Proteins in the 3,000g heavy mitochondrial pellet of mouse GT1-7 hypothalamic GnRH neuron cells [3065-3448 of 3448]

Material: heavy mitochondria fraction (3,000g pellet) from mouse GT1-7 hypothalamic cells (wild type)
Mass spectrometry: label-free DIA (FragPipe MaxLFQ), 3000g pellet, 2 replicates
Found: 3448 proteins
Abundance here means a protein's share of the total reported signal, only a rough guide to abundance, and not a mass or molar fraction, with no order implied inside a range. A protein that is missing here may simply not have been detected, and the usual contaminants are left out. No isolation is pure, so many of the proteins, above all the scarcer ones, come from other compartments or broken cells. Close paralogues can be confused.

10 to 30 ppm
1-acylglycerol-3-phosphate O-acyltransferase ABHD5 (Abhd5)
BRISC complex subunit Abraxas 2 (Abraxas2)
Activity-dependent neuroprotector homeobox protein (Adnp)
Protein argonaute-1 (Ago1)
Agrin (Agrn)
Protein ELYS (Ahctf1)
Aldo-keto reductase family 1 member A1 (Akr1a1)
N-acetylglucosamine-6-phosphate deacetylase (Amdhd2)
Anaphase-promoting complex subunit 2 (Anapc2)
Ankyrin repeat domain-containing protein 40 (Ankrd40)
DNA repair nuclease/redox regulator APEX1 (Apex1)
Rho GTPase-activating protein 18 (Arhgap18)
Rho guanine nucleotide exchange factor 10 (Arhgef10)
Armadillo repeat-containing protein 8 (Armc8)
Armadillo repeat-containing X-linked protein 1 (Armcx1)
Arf-GAP with SH3 domain, ANK repeat and PH domain-containing protein 1 (Asap1)
Arginyl-tRNA--protein transferase 1 (Ate1)
Attractin (Atrn)
Transcriptional regulator ATRX (Atrx)
Beta-1,4-galactosyltransferase 1 (B4galt1)
BRISC and BRCA1-A complex member 2 (Babam2)
Mitochondrial chaperone BCS1 (Bcs1l)
Flavin reductase (NADPH) (Blvrb)
Complement C1r subcomponent-like protein (C1rl)
Coiled-coil and C2 domain-containing protein 1B (Cc2d1b)
CDK5 regulatory subunit-associated protein 2 (Cdk5rap2)
Cyclin-dependent kinase 9 (Cdk9)
CDKN2A-interacting protein (Cdkn2aip)
Centromere protein V (Cenpv)
Centrin-3 (Cetn3)
Cysteine and histidine-rich domain-containing protein 1 (Chordc1)
Cytoskeleton-associated protein 2 (Ckap2)
CLIP-associating protein 2 (Clasp2)
Chloride channel protein 2 (Clcn2)
Metal transporter CNNM2 (Cnnm2)
CCR4-NOT transcription complex subunit 7 (Cnot7)
2',3'-cyclic-nucleotide 3'-phosphodiesterase (Cnp)
Collagen alpha-1(VIII) chain (Col8a1)
COMM domain-containing protein 5 (Commd5)
Atypical kinase COQ8B, mitochondrial (Coq8b)
Crk-like protein (Crkl)
Quinone oxidoreductase-like protein 1 (Cryzl1)
Carboxy-terminal domain RNA polymerase II polypeptide A small phosphatase 1 (Ctdsp1)
Cathepsin Z (Ctsz)
Pre-mRNA-splicing factor CWC22 homolog (Cwc22)
Cytochrome P450 20A1 (Cyp20a1)
m7GpppX diphosphatase (Dcps)
Probable ATP-dependent RNA helicase DDX41 (Ddx41)
Derlin-1 (Derl1)
D-glutamate cyclase, mitochondrial (Dglucy)
Distal membrane-arm assembly complex protein 2 (Dmac2)
Dipeptidyl peptidase 2 (Dpp7)
Dynein light chain Tctex-type 1 (Dynlt1)
Elongation factor 1-alpha 2 (Eef1a2)
Epsin-2 (Epn2)
GTPase Era, mitochondrial (Eral1)
Exosome complex component 10 (Exosc10)
Exosome complex component RRP43 (Exosc8)
Protein FAM91A1 (Fam91a1)
FERM, ARHGEF and pleckstrin domain-containing protein 2 (Farp2)
FAST kinase domain-containing protein 2, mitochondrial (Fastkd2)
FGFR1 oncogene partner 2 homolog (Fgfr1op2)
FAD-dependent oxidoreductase domain-containing protein 1 (Foxred1)
Fibronectin type III and SPRY domain-containing protein 1 (Fsd1)
Alpha-ketoglutarate-dependent dioxygenase FTO (Fto)
Galactokinase (Galk1)
Polypeptide N-acetylgalactosaminyltransferase 17 (Galnt17)
Transcriptional repressor p66 alpha (Gatad2a)
Lysophospholipase D GDPD1 (Gdpd1)
Glomulin (Glmn)
Glutaminase liver isoform, mitochondrial (Gls2)
Guanine nucleotide-binding protein subunit beta-4 (Gnb4)
Glucosamine 6-phosphate N-acetyltransferase (Gnpnat1)
G patch domain-containing protein 8 (Gpatch8)
GPN-loop GTPase 1 (Gpn1)
G-protein coupled receptor-associated sorting protein 1 (Gprasp1)
Glutathione S-transferase Mu 1 (Gstm1)
General transcription factor IIF subunit 1 (Gtf2f1)
H-2 class I histocompatibility antigen, Q10 alpha chain (H2-Q10)
Histone H2B type 1-M (H2bc14)
Histone H2B type 1-B (H2bc3)
HAUS augmin-like complex subunit 7 (Haus7)
HEAT repeat-containing protein 3 (Heatr3)
Protein Hook homolog 2 (Hook2)
Histone PARylation factor 1 (Hpf1)
Heat shock-related 70 kDa protein 2 (Hspa2)
NF-kappa-B essential modulator (Ikbkg)
Integrin-linked kinase-associated serine/threonine phosphatase 2C (Ilkap)
Inositol 1,4,5-triphosphate receptor associated 1 (Irag1)
Probable E3 ubiquitin-protein ligase IRF2BPL (Irf2bpl)
Ubiquitin-like protein ISG15 (Isg15)
Pre-mRNA-splicing factor ISY1 homolog (Isy1)
Katanin p60 ATPase-containing subunit A-like 1 (Katnal1)
E3 ubiquitin-protein ligase KCMF1 (Kcmf1)
BTB/POZ domain-containing protein KCTD5 (Kctd5)
Kinesin-like protein KIF15 (Kif15)
Kinesin-like protein KIF3B (Kif3b)
Laminin subunit alpha-5 (Lama5)
Probable leucine--tRNA ligase, mitochondrial (Lars2)
Leucine-rich repeat and calponin homology domain-containing protein 1 (Lrch1)
U6 snRNA-associated Sm-like protein LSm7 (Lsm7)
U6 snRNA-associated Sm-like protein LSm8 (Lsm8)
Leucine zipper transcription factor-like protein 1 (Lztfl1)
Dual specificity mitogen-activated protein kinase kinase 3 (Map2k3)
Mitogen-activated protein kinase 8 (Mapk8)
Microtubule-associated protein RP/EB family member 2 (Mapre2)
Serine/threonine-protein kinase MARK2 (Mark2)
Mediator of DNA damage checkpoint protein 1 (Mdc1)
Homeobox protein Meis1 (Meis1)
7SK snRNA methylphosphate capping enzyme (Mepce)
E3 ubiquitin-protein ligase MGRN1 (Mgrn1)
Mitochondrial intermediate peptidase (Mipep)
MORF4 family-associated protein 1 (Mrfap1)
Large ribosomal subunit protein mL42 (Mrpl42)
Multivesicular body subunit 12A (Mvb12a)
c-Myc-binding protein (Mycbp)
NAC-alpha domain-containing protein 1 (Nacad)
Nicotinamide phosphoribosyltransferase (Nampt)
N-acetylneuraminate-9-phosphate synthase (Nans)
Asparaginyl-tRNA synthetase (Nars2)
MKI67 FHA domain-interacting nucleolar phosphoprotein (Nifk)
Omega-amidase NIT2 (Nit2)
60S ribosomal export protein NMD3 (Nmd3)
Atrial natriuretic peptide receptor 2 (Npr2)
5'(3')-deoxyribonucleotidase, cytosolic type (Nt5c)
N-terminal Xaa-Pro-Lys N-methyltransferase 1 (Ntmt1)
Nucleoporin NUP188 (Nup188)
Nuclear pore complex protein Nup85 (Nup85)
Nuclear transport factor 2 (Nutf2)
RNA polymerase II-associated factor 1 homolog (Paf1)
Protein polybromo-1 (Pbrm1)
Pericentrin (Pcnt)
Programmed cell death protein 6 (Pdcd6)
2',5'-phosphodiesterase 12 (Pde12)
Peflin (Pef1)
Pescadillo homolog (Pes1)
Peroxisomal biogenesis factor 19 (Pex19)
Phosphoglucomutase-1 (Pgm1)
Phosphatidylinositol 4-kinase beta (Pi4kb)
Phosphomevalonate kinase (Pmvk)
DNA polymerase delta subunit 3 (Pold3)
DNA-directed RNA polymerase II subunit RPB3 (Polr2c)
Protein O-linked-mannose beta-1,2-N-acetylglucosaminyltransferase 1 (Pomgnt1)
RING-type E3 ubiquitin-protein ligase PPIL2 (Ppil2)
Serine/threonine-protein phosphatase 4 regulatory subunit 2 (Ppp4r2)
PRKR-interacting protein 1 (Prkrip1)
Protein arginine N-methyltransferase 3 (Prmt3)
Proteasome activator complex subunit 1 (Psme1)
Proteasome assembly chaperone 3 (Psmg3)
Protein tyrosine phosphatase type IVA 2 (Ptp4a2)
Pumilio homolog 1 (Pum1)
Paxillin (Pxn)
UPF0449 protein C19orf25 homolog (Q9D7E4)
Ras-related protein Rab-22A (Rab22a)
Ras-related protein Rab-6B (Rab6b)
RalA-binding protein 1 (Ralbp1)
Ran-binding protein 10 (Ranbp10)
RB1-inducible coiled-coil protein 1 (Rb1cc1)
RNA-binding protein 7 (Rbm7)
Regulator of chromosome condensation (Rcc1)
Retinol dehydrogenase 13 (Rdh13)
Regulator of G-protein signaling 12 (Rgs12)
Antiviral innate immune response receptor RIG-I (Rigi)
Ribonuclease H2 subunit B (Rnaseh2b)
Regulation of nuclear pre-mRNA domain-containing protein 1A (Rprd1a)
Ribonucleoside-diphosphate reductase large subunit (Rrm1)
SAP30-binding protein (Sap30bp)
Swi5-dependent recombination DNA repair protein 1 homolog (Sfr1)
Small integral membrane protein 20 (Smim20)
Sorting nexin-21 (Snx21)
Spectrin beta chain, erythrocytic (Sptb)
SLIT-ROBO Rho GTPase-activating protein 1 (Srgap1)
Serine/arginine repetitive matrix protein 1 (Srrm1)
Single-stranded DNA-binding protein 2 (Ssbp2)
Lactosylceramide alpha-2,3-sialyltransferase (St3gal5)
Signal transducing adapter molecule 2 (Stam2)
Serine/threonine-protein kinase 10 (Stk10)
Symplekin (Sympk)
Tubulin-specific chaperone A (Tbca)
CST complex subunit TEN1 (Ten1)
Translation machinery-associated protein 7 (Tma7)
Transmembrane emp24 domain-containing protein 2 (Tmed2)
Transmembrane protein 131 (Tmem131)
Mechanosensitive cation channel TMEM63B (Tmem63b)
Tensin-3 (Tns3)
TOM1-like protein 2 (Tom1l2)
DNA topoisomerase 2-beta (Top2b)
Tubulin polyglutamylase complex subunit 1 (Tpgs1)
Taperin (Tprn)
Trafficking protein particle complex subunit 2-like protein (Trappc2l)
tRNA methyltransferase 10 homolog C (Trmt10c)
Tetraspanin-14 (Tspan14)
Tetratricopeptide repeat protein 28 (Ttc28)
Tetratricopeptide repeat protein 7A (Ttc7a)
Gamma-tubulin complex component 2 (Tubgcp2)
Gamma-tubulin complex component 3 (Tubgcp3)
Twinfilin-2 (Twf2)
Thioredoxin reductase 1, cytoplasmic (Txnrd1)
Ubiquitin-protein ligase E3A (Ube3a)
Upstream-binding protein 1 (Ubp1)
UBX domain-containing protein 7 (Ubxn7)
Uracil-DNA glycosylase (Ung)
Ubiquitin carboxyl-terminal hydrolase 16 (Usp16)
Ubiquitin carboxyl-terminal hydrolase 4 (Usp4)
Ubiquitin carboxyl-terminal hydrolase 8 (Usp8)
Vacuolar protein-sorting-associated protein 25 (Vps25)
Vacuolar protein sorting-associated protein 26B (Vps26b)
Vacuolar protein sorting-associated protein 33B (Vps33b)
Vacuolar protein sorting-associated protein 41 homolog (Vps41)
Tryptophan--tRNA ligase, mitochondrial (Wars2)
WASH complex subunit 4 (Washc4)
WD repeat-containing protein 26 (Wdr26)
WD repeat-containing protein 82 (Wdr82)
WD repeat domain phosphoinositide-interacting protein 2 (Wipi2)
Serine/threonine-protein kinase WNK1 (Wnk1)
Exportin-7 (Xpo7)
X-ray repair cross-complementing protein 5 (Xrcc5)
Xyloside xylosyltransferase 1 (Xxylt1)
Zinc finger and BTB domain-containing protein 20 (Zbtb20)
Protrudin (Zfyve27)
Zinc finger protein 512 (Znf512)

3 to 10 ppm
ATP-binding cassette sub-family B member 10, mitochondrial (Abcb10)
Aldose reductase-related protein 2 (Akr1b8)
Delta-1-pyrroline-5-carboxylate dehydrogenase, mitochondrial (Aldh4a1)
Anaphase-promoting complex subunit 5 (Anapc5)
Ankyrin-1 (Ank1)
Ankyrin repeat domain-containing protein 27 (Ankrd27)
Acidic leucine-rich nuclear phosphoprotein 32 family member E (Anp32e)
Arf-GAP with Rho-GAP domain, ANK repeat and PH domain-containing protein 1 (Arap1)
Probable phospholipid-transporting ATPase IIB (Atp9b)
BAR/IMD domain-containing adapter protein 2 (Baiap2)
Breakpoint cluster region protein (Bcr)
Protein bicaudal D homolog 2 (Bicd2)
BLOC-1-related complex subunit 5 (Borcs5)
eIF5-mimic protein 1 (Bzw2)
Coiled-coil domain-containing protein 91 (Ccdc91)
Parafibromin (Cdc73)
CAP-Gly domain-containing linker protein 2 (Clip2)
Conserved oligomeric Golgi complex subunit 5 (Cog5)
COP9 signalosome complex subunit 7a (Cops7a)
Cleavage stimulation factor subunit 3 (Cstf3)
Cullin-7 (Cul7)
DDB1- and CUL4-associated factor 1 (Dcaf1)
Probable ATP-dependent RNA helicase DDX56 (Ddx56)
Diacylglycerol kinase eta (Dgkh)
Disco-interacting protein 2 homolog B (Dip2b)
Exosome complex exonuclease RRP44 (Dis3)
Dynein axonemal assembly factor 10 (Dnaaf10)
Zinc finger protein ubi-d4 (Dpf2)
Dipeptidyl peptidase 9 (Dpp9)
Dr1-associated corepressor (Drap1)
Dystonin (Dst)
Probable rRNA-processing protein EBP2 (Ebna1bp2)
Eukaryotic translation elongation factor 1 epsilon-1 (Eef1e1)
Epsin-3 (Epn3)
DNA excision repair protein ERCC-1 (Ercc1)
Exosome complex component CSL4 (Exosc1)
Polyphosphoinositide phosphatase (Fig4)
Forkhead box protein K1 (Foxk1)
pre-rRNA 2'-O-ribose RNA methyltransferase FTSJ3 (Ftsj3)
GA-binding protein alpha chain (Gabpa)
Glutamine--fructose-6-phosphate aminotransferase [isomerizing] 1 (Gfpt1)
Glucose-induced degradation protein 8 homolog (Gid8)
GRB10-interacting GYF protein 1 (Gigyf1)
Beta-adrenergic receptor kinase 1 (Grk2)
General transcription factor 3C polypeptide 5 (Gtf3c5)
Histone H2B type 3-B (H2bc26)
HAUS augmin-like complex subunit 3 (Haus3)
Huntingtin-interacting protein 1-related protein (Hip1r)
Integrator complex subunit 14 (Ints14)
Immunity-related GTPase family Q protein (Irgq)
Iron-sulfur cluster assembly 2 homolog, mitochondrial (Isca2)
Protein jagged-1 (Jag1)
Jupiter microtubule associated homolog 1 (Jpt1)
Kinesin-like protein KIF11 (Kif11)
Kinesin-like protein KIF2C (Kif2c)
Kinesin light chain 4 (Klc4)
Lysophosphatidylcholine acyltransferase 1 (Lpcat1)
Acyl-CoA:lysophosphatidylglycerol acyltransferase 1 (Lpgat1)
Methionine--tRNA ligase, mitochondrial (Mars2)
CDK-activating kinase assembly factor MAT1 (Mnat1)
MOB kinase activator 1A (Mob1a)
Mortality factor 4-like protein 1 (Morf4l1)
Myocardin-related transcription factor B (Mrtfb)
Metallothionein-2 (Mt2)
Bifunctional methylenetetrahydrofolate dehydrogenase/cyclohydrolase 2, mitochondrial (Mthfd2l)
Myotubularin-related protein 9 (Mtmr9)
NADH-ubiquinone oxidoreductase chain 4 (Mtnd4)
Serine/threonine-protein kinase mTOR (Mtor)
Cytoplasmic protein NCK2 (Nck2)
Serine/threonine-protein kinase Nek7 (Nek7)
Serine/threonine-protein kinase Nek9 (Nek9)
Non-structural maintenance of chromosomes element 1 homolog (Nsmce1)
Netrin-1 (Ntn1)
NudC domain-containing protein 1 (Nudcd1)
NAD(P)H pyrophosphatase NUDT13, mitochondrial (Nudt13)
Nuclear pore membrane glycoprotein 210 (Nup210)
Nucleoporin Nup37 (Nup37)
Partitioning defective 3 homolog B (Pard3b)
Poly(rC)-binding protein 3 (Pcbp3)
All trans-polyprenyl-diphosphate synthase PDSS2 (Pdss2)
Prefoldin subunit 5 (Pfdn5)
Phosphoacetylglucosamine mutase (Pgm3)
Phosphoglucomutase-like protein 5 (Pgm5)
Phosphatidylinositol 3-kinase catalytic subunit type 3 (Pik3c3)
Membrane-associated phosphatidylinositol transfer protein 1 (Pitpnm1)
Putative phospholipase B-like 2 (Plbd2)
Patatin-like phospholipase domain-containing protein 2 (Pnpla2)
DNA-directed RNA polymerases I, II, and III subunit RPABC5 (Polr2l)
Proteasome maturation protein (Pomp)
Protein phosphatase 1 regulatory subunit 12C (Ppp1r12c)
Serine/threonine-protein phosphatase 4 regulatory subunit 1 (Ppp4r1)
Serine/threonine-protein phosphatase 6 regulatory subunit 3 (Ppp6r3)
cAMP-dependent protein kinase type I-beta regulatory subunit (Prkar1b)
Serine/threonine-protein kinase D2 (Prkd2)
Protein arginine N-methyltransferase 5 (Prmt5)
Serine/threonine-protein kinase PRP4 homolog (Prp4k)
Protein PRRC2B (Prrc2b)
Proteasome assembly chaperone 4 (Psmg4)
Pentatricopeptide repeat-containing protein 1, mitochondrial (Ptcd1)
Prostaglandin reductase 1 (Ptgr1)
Pseudouridylate synthase 7 homolog (Pus7)
Rab11 family-interacting protein 1 (Rab11fip1)
DNA repair protein RAD50 (Rad50)
RAF proto-oncogene serine/threonine-protein kinase (Raf1)
Ras-related protein Rap-2a (Rap2a)
RNA-binding protein 26 (Rbm26)
Rabenosyn-5 (Rbsn)
RAB11-binding protein RELCH (Relch)
Regulator of microtubule dynamics protein 1 (Rmdn1)
E3 ubiquitin-protein ligase BRE1B (Rnf40)
mRNA cap guanine-N(7) methyltransferase (Rnmt)
Ribosomal protein S6 kinase alpha-4 (Rps6ka4)
Ras suppressor protein 1 (Rsu1)
RWD domain-containing protein 1 (Rwdd1)
Solute carrier family 2, facilitated glucose transporter member 4 (Slc2a4)
Mothers against decapentaplegic homolog 2 (Smad2)
Sperm-associated antigen 7 (Spag7)
Sphingosine kinase 2 (Sphk2)
Serine/threonine-protein kinase 16 (Stk16)
Surfeit locus protein 6 (Surf6)
Synapsin-1 (Syn1)
Transforming acidic coiled-coil-containing protein 3 (Tacc3)
Protein TANC1 (Tanc1)
TBC1 domain family member 22A (Tbc1d22a)
THO complex subunit 1 (Thoc1)
THO complex subunit 2 (Thoc2)
THO complex subunit 6 homolog (Thoc6)
THO complex subunit 7 homolog (Thoc7)
TIP41-like protein (Tiprl)
Protein O-mannosyl-transferase TMTC1 (Tmtc1)
Transportin-3 (Tnpo3)
Tumor necrosis factor receptor type 1-associated DEATH domain protein (Tradd)
Tuberin (Tsc2)
Translin-associated protein X (Tsnax)
Gamma-tubulin complex component 6 (Tubgcp6)
Terminal uridylyltransferase 4 (Tut4)
Thioredoxin domain-containing protein 9 (Txndc9)
UBX domain-containing protein 6 (Ubxn6)
U3 small nucleolar RNA-associated protein 18 homolog (Utp18)
Small subunit processome component 20 homolog (Utp20)
WASH complex subunit 3 (Washc3)
WAS/WASL-interacting protein family member 2 (Wipf2)
Xylosyltransferase 2 (Xylt2)
YTH domain-containing family protein 3 (Ythdf3)
Zinc finger protein ZFP2 (Zfp2)
DBIRD complex subunit ZNF326 (Znf326)
Cytoplasmic 60S subunit biogenesis factor ZNF622 (Znf622)
Zinc finger protein ZPR1 (Zpr1)

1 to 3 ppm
Voltage-dependent L-type calcium channel subunit beta-3 (Cacnb3)
Cell division cycle protein 23 homolog (Cdc23)
Dedicator of cytokinesis protein 5 (Dock5)
Exosome complex exonuclease RRP42 (Exosc7)
Filamin-C (Flnc)
Protein IWS1 homolog (Iws1)
Nidogen-1 (Nid1)
Ribonuclease T2-A (Rnaset2a)
Protein SEC13 homolog (Sec13)
NAD-dependent protein deacetylase sirtuin-3 (Sirt3)
Polycomb protein Suz12 (Suz12)
Serine/threonine-protein kinase TAO3 (Taok3)
Transmembrane protein 176B (Tmem176b)
Tripartite motif-containing protein 26 (Trim26)
WD repeat-containing protein 70 (Wdr70)